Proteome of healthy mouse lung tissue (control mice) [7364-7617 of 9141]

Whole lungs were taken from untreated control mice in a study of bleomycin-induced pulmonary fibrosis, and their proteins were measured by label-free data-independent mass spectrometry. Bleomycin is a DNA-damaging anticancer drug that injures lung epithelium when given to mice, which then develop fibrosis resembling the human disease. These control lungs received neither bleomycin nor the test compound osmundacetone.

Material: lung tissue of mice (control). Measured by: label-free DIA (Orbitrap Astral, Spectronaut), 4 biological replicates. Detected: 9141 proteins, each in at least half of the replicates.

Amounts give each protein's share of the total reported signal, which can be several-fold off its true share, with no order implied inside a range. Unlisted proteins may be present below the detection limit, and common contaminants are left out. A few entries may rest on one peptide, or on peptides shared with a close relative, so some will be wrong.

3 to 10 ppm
• Akr1c18 [Q8K023]
• Alg1 [Q921Q3]
• Amotl1 [Q9D4H4]
• Anapc16 [Q9CPV2]
• Apc [Q61315]
• Aplf [Q9D842]
• Arl14ep [Q8BIX3]
• Atad2 [Q8CDM1]
• Atp1a4 [Q9WV27]
• Atp8b1 [Q148W0]
• Atxn1l [P0C7T6]
• B3galt6 [Q91Z92]
• Bop1 [P97452]
• C1qc [Q02105]
• Cacnb3 [P54285]
• Camk1d [Q8BW96]
• Cbfa2t2 [O70374]
• Ccndbp1 [Q3TVC7]
• Ccp110 [Q7TSH4]
• Ccr1 [P51675]
• Ccser2 [Q3UHI0]
• Cd40 [P27512]
• Cdh16 [O88338]
• Cdkl5 [Q3UTQ8]
• Cdkn2aipnl [Q9D211]
• Cdkn2b [P55271]
• Cebpz [P53569]
• Cep164 [Q5DU05]
• Cep76 [Q0VEJ0]
• Chmp4c [Q9D7F7]
• Clk1 [P22518]
• Clock [O08785]
• Cnot6l [Q8VEG6]
• Coa6 [Q8BGD8]
• Col6a6 [Q8C6K9]
• Cpt1c [Q8BGD5]
• Cpxm1 [Q9Z100]
• Cry2 [Q9R194]
• Cuedc1 [Q8R3V6]
• Custos [Q3UY34]
• Cyb561 [Q60720]
• Dagla [Q6WQJ1]
• Ddc [O88533]
• Ddx3y [Q62095]
• Ddx52 [Q8K301]
• Dffa [O54786]
• Dgcr8 [Q9EQM6]
• Dhx58 [Q99J87]
• Dlg5 [E9Q9R9]
• Dnai3 [B2RY71]
• Dph1 [Q5NCQ5]
• Dusp7 [Q91Z46]
• Eif4ebp1 [Q60876]
• Elf1 [Q60775]
• Epha1 [Q60750]
• Ercc4 [Q9QZD4]
• Ermap [Q9JLN5]
• Exoc3l1 [Q8BI71]
• Ext2 [P70428]
• Fam161a [Q8QZV6]
• FAM186A [Q9D9R9]
• Fcf1 [Q9CTH6]
• Fem1aa [Q9Z2G1]
• Fgd2 [Q8BY35]
• Fgd6 [Q69ZL1]
• Fgfrl1 [Q91V87]
• Fggy [A2AJL3]
• Fgr [P14234]
• Fiz1 [Q9WTJ4]
• Fkbpl [O35450]
• Flt3lg [P49772]
• Flt4 [P35917]
• Fmc1 [Q9CR13]
• Ftsj1 [Q8CBC7]
• Fzd2 [Q9JIP6]
• Gas2l1 [Q8JZP9]
• Gja4 [P28235]
• Gle1 [Q8R322]
• Gpatch8 [A2A6A1]
• Gprin3 [Q8BWS5]
• Gramd2a [Q3V3G7]
• Gsdme [Q9Z2D3]
• Hhip [Q7TN16]
• Hspb2 [Q99PR8]
• Ifrd2 [Q9D8U0]
• Ift20 [Q61025]
• Ift57 [Q8BXG3]
• Igsf3 [Q6ZQA6]
• Imp4 [Q8VHZ7]
• Inip [Q3TXT3]
• Ints14 [Q8R3P6]
• Iqch [Q9D2K4]
• Irag2 [Q60664]
• Itih5 [Q8BJD1]
• Kansl3 [A2RSY1]
• Kat8 [Q9D1P2]
• Kctd6 [Q8BNL5]
• Kdm5b [Q80Y84]
• Kiaa0753 [Q6A000]
• Klf13 [Q9JJZ6]
• Klf2 [Q60843]
• Klhl11 [Q8CE33]
• Lig4 [Q8BTF7]
• Limk1 [P53668]
• Lrrc14 [Q8VC16]
• Lrrc23 [O35125]
• Ly6d [P35459]
• Lzts2 [Q91YU6]
• Map2k5 [Q9WVS7]
• Mars2 [Q499X9]
• Mb21d2 [Q8C525]
• Mblac2 [Q8BL86]
• Med10 [Q9CXU0]
• Med18 [Q9CZ82]
• Med28 [Q920D3]
• Med8 [Q9D7W5]
• Mettl21A [Q9CQL0]
• Mettl3 [Q8C3P7]
• Mgrn1 [Q9D074]
• Mier1 [Q5UAK0]
• Mmp14 [P53690]
• Mmp19 [Q9JHI0]
• Mmp2 [P33434]
• Mospd1 [Q8VEL0]
• Mrpl3 [Q99N95]
• Mrpl40 [Q9Z2Q5]
• Mrpl51 [Q9CPY1]
• Ms4a1 [P19437]
• Msl2 [Q69ZF8]
• Mterf2 [Q8BKY8]
• Mto1 [Q923Z3]
• Mtss2 [Q6P9S0]
• Mttp [O08601]
• Mtus1 [Q5HZI1]
• Mup17 [B5X0G2]
• Myo19 [Q5SV80]
• Myorg [Q69ZQ1]
• Naa11 [Q3UX61]
• Nacc2 [Q9DCM7]
• Nbn [Q9R207]
• Ncapd2 [Q8K2Z4]
• Ndor1 [A2AI05]
• Neo1 [P97798]
• Nmnat1 [Q9EPA7]
• Nrde2 [Q80XC6]
• Nsd3 [Q6P2L6]
• Nsmaf [O35242]
• Ormdl2 [Q9CQZ0]
• Oxa1l [Q8BGA9]
• Oxnad1 [Q8VE38]
• Pcf11 [G3X9Z4]
• Pcif1 [P59114]
• Pdgfb [P31240]
• Pi15 [Q8BS03]
• Pigq [Q9QYT7]
• Pirb [P97484]
• Plcb2 [A3KGF7]
• Plcl2 [Q8K394]
• Plekhh3 [Q8VCE9]
• Plekhm2 [Q80TQ5]
• Polr3d [Q91WD1]
• Pop4 [Q9CR08]
• Ppfia3 [P60469]
• Ppip5k1 [A2ARP1]
• Pramel1 [Q99MW3]
• Ptgir [P43252]
• Pwwp2b [E9Q9M8]
• Q91WD4 UPF0415 protein C7orf25 homolog
• Rab19 [P35294]
• Rab3c [P62823]
• Rab4a [P56371]
• Ramac [Q9CQY2]
• Rb1 [P13405]
• Rbm33 [Q9CXK9]
• Rdh12 [Q8BYK4]
• Retreg1 [Q8VE91]
• Rex1bd [Q9CYZ6]
• Rfc3 [Q8R323]
• Rhbdf1 [Q6PIX5]
• Rhd [Q8CF94]
• Rnf41 [Q8BH75]
• Rnft1 [Q9DCN7]
• Rpap1 [Q80TE0]
• Rsph1 [Q8VIG3]
• S1pr2 [P52592]
• Scap [Q6GQT6]
• Sdhaf4 [Q8BTE0]
• Serac1 [Q3U213]
• Sergef [Q80YD6]
• Serpina3c [P29621]
• Serpina7 [P61939]
• Setd1a [E9PYH6]
• Setx [A2AKX3]
• Sgip1 [Q8VD37]
• Sgk3 [Q9ERE3]
• Sh3bgr [Q9WUZ7]
• Sh3rf1 [Q69ZI1]
• Sharpin [Q91WA6]
• Slc22a23 [Q3UHH2]
• Slc25a32 [Q8BMG8]
• Slc30a6 [Q8BJM5]
• Slc35a1 [Q61420]
• Slc36a1 [Q8K4D3]
• Slc38a2 [Q8CFE6]
• Slc38a9 [Q8BGD6]
• Slc4a3 [P16283]
• Slc7a6os [Q7TPE5]
• Smyd2 [Q8R5A0]
• Spag6 [Q9JLI7]
• Spast [Q9QYY8]
• Spef1 [Q99JL1]
• Spp1 [P10923]
• Sra1 [Q80VJ2]
• Stap2 [Q8R0L1]
• Stat5a [P42230]
• Syn2 [Q64332]
• Tarbp1 [E9Q368]
• Tasor [Q69ZR9]
• Tbc1d2 [B1AVH7]
• Tbc1d20 [Q9D9I4]
• Thg1l [Q9CY52]
• Tmem126b [Q9D1R1]
• Tmem143 [Q8VD26]
• Tmem185a [A2AF53]
• Tmtc1 [Q3UV71]
• Tnc [Q80YX1]
• Tnfrsf14 [Q80WM9]
• Tnrc6b [Q8BKI2]
• Tprn [A2AI08]
• Traf1 [P39428]
• Trmt1l [A2RSY6]
• Ttc4 [Q8R3H9]
• Ttc9c [Q810A3]
• Ttyh3 [Q6P5F7]
• Ube2b [P63147]
• Uck2 [Q99PM9]
• Utp20 [Q5XG71]
• Utp23 [Q9CX11]
• Utp3 [Q9JI13]
• Utp4 [Q8R2N2]
• Vav2 [Q60992]
• Vps13b [Q80TY5]
• Wdr4 [Q9EP82]
• Xirp1 [O70373]
• Xrcc1 [Q60596]
• Xrcc4 [Q924T3]
• Yrdc [Q3U5F4]
• Zcchc10 [Q9CX48]
• Zdhhc6 [Q9CPV7]
• Zeb1 [Q64318]
• Zhx2 [Q8C0C0]
• Zhx3 [Q8C0Q2]
• Znf592 [Q8BHZ4]
• Znf830 [Q8R1N0]